Title: Sus scrofa Adducin 3 (ADD3)

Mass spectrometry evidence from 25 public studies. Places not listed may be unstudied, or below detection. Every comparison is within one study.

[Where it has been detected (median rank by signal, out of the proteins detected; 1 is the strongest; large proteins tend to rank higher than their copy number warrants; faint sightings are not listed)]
  cerebral cortex	no. 350 of 4600 (1 study)
  airway leukocytes	no. 270 of 2400 (1 study)
  caudate nucleus	no. 400 of 5100 (1 study)
  glomerulus	no. 260 of 1400 (1 study)
  peripheral blood mononuclear cells	no. 430 of 2800 (1 study)
  endometrium	no. 590 of 5100 (1 study)
  left atrium	no. 700 of 5200 (1 study)
  right atrium	no. 740 of 5200 (1 study)
  kidney	no. 590 of 3300 (1 study)
  breast	no. 500 of 2200 (1 study)
  right ventricle	no. 800 of 5000 (1 study)
  left ventricle	no. 860 of 5000 (1 study)
  lung	no. 840 of 4600 (1 study)
  lung	no. 850 of 4200 (2 studies, 640 to 1100)
  anterior pituitary cells	no. 1100 of 6400 (1 study)
  small intestine submucosa	no. 530 of 1300 (1 study)
  lung lower lobe	no. 850 of 3200 (1 study)
  longissimus dorsi muscle	no. 1100 of 5100 (1 study)
  lung upper lobe	no. 860 of 2900 (1 study)
  pituitary gland	no. 1400 of 6400 (1 study)
  ileum	no. 1000 of 3300 (1 study)
  duodenum	no. 1100 of 3500 (1 study)
  heart	no. 800 of 1400 (1 study)
  jejunum	no. 1300 of 3500 (1 study)
  pancreatic ductal organoids	no. 2600 of 8300 (1 study)
  IPEC-J2 cells	no. 1300 of 2000 (1 study)
  pancreas	no. 2400 of 6500 (2 studies, 2100 to 2600)
  artery	no. 1400 of 2100 (1 study)
  stomach fundus	no. 1500 of 2400 (1 study)
  IPEC-J2 cells (Sus scrofa with Salmonella enterica)	no. 1400 of 2100 (1 study)
  heart	no. 1600 of 2400 (1 study)
  cecum	no. 1900 of 3500 (1 study)
  skeletal muscle	no. 2000 of 3000 (1 study)
  liver	no. 3000 of 5600 (1 study)

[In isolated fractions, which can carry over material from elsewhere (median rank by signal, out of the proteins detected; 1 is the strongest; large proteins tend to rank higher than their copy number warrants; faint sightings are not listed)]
  breast, decellularized extracellular matrix	no. 300 of 1300 (1 study)

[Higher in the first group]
  360 days vs 60 days of age [backfat of Ningxiang barrow pigs]: 1.3x (n=3)

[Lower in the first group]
  6 months vs 0 months old, large-body Lijiang pigs [longissimus dorsi muscle of large-body Lijiang pigs]: 2.3x (n=3)
  6 months vs 0 months old, small-body Lijiang pigs [longissimus dorsi muscle of small-body Lijiang pigs]: 2.2x (n=3)